## Vitis vinifera phosphoglucomutase (alpha-D-glucose-1,6-bisphosphate-dependent) (VIT_01s0011g05370) [F6HFF7]

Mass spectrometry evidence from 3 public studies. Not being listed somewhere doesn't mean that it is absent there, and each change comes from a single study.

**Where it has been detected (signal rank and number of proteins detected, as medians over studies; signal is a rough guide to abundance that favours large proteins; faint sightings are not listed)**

berry skin (Vitis vinifera with Vitis berlandieri with Vitis riparia); #36 of 1000 (1 study)
berry skin (Vitis vinifera with Vitis labrusca); #34 of 820 (1 study)
berry skin; #42 of 1000 (1 study)
leaf petiole (Vitis vinifera with Grapevine red blotch virus); #110 of 4000 (1 study)
leaf petiole; #130 of 3900 (1 study)
leaf (Vitis vinifera with Grapevine red blotch virus); #180 of 3000 (1 study)
leaf; #200 of 2900 (1 study)
young leaf (Vitis vinifera with Grapevine red blotch virus); #180 of 2400 (1 study)
young leaf; #190 of 2400 (1 study)
berry mesocarp; #200 of 1400 (1 study)

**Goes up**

veraison vs pre-veraison — berry mesocarp of Niagara Rosada grapevine — 2.2x (n=3)
post-veraison vs pre-veraison — berry mesocarp of Niagara Rosada grapevine — 1.9x (n=3)